Glycine max P29530 (P24 oleosin isoform A)

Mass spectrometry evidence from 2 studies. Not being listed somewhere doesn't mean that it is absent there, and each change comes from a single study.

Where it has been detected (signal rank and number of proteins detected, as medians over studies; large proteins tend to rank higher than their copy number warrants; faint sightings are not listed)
soy milk: #8 of 160 (1 study)
tempeh (microbial community with Glycine max): #31 of 1100 (1 study)
tofu: #82 of 1300 (1 study)
miso (microbial community with Glycine max): #230 of 1200 (1 study)